== Rattus norvegicus Myh4 Myosin-4 [Q29RW1] ==

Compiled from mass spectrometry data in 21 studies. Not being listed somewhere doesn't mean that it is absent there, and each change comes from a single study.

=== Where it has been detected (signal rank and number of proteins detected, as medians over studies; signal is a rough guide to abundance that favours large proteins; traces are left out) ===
• gastrocnemius muscle; #1 of 400 (1 study)
• plantaris muscle; #3 of 1100 (1 study)
• muscle; #6 of 1400 (1 study)
• tibialis anterior muscle; #5 of 640 (1 study)
• skeletal muscle; #12 of 2600 (2 studies, 8 to 17)
• skin; #21 of 780 (1 study)
• heart ventricle; #54 of 2100 (1 study)
• lung; #160 of 5100 (1 study)
• heart; #180 of 4000 (5 studies, 68 to 2500)
• right ventricle; #250 of 5300 (1 study)
• left atrium; #480 of 5600 (1 study)
• right atrium; #610 of 5700 (1 study)
• left ventricle; #720 of 5400 (1 study)
• cerebrospinal fluid; #410 of 990 (1 study)
• spinal cord; #1700 of 4600 (2 studies, 530 to 2900)
• cardiac fibroblasts; #1900 of 2800 (1 study)
• primitive heart tube; #3200 of 7100 (1 study)
• INS-1 cells; #3400 of 5000 (1 study)

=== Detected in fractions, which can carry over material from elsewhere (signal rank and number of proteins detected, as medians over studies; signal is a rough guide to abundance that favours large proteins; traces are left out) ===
• right ventricle, mitochondria; #650 of 2500 (1 study)

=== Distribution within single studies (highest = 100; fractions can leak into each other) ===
• skeletal muscle 100, heart 53, liver 1, brain 1, down to testis 1

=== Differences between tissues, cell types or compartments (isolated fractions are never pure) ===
• kidney vs lung [Rattus norvegicus]: 2.1× lower (n=8, technical repeats)
• skeletal muscle vs liver, both fresh frozen [Rattus norvegicus]: 55× higher (n=4)
• right atrium vs right ventricle [heart tissue of rats]: 2.6× lower (n=3)
• skeletal muscle vs heart [Rattus norvegicus]: 2.2× higher (n=8, technical repeats)
• leg muscle vs kidney [Rattus norvegicus]: 55× higher (n=4)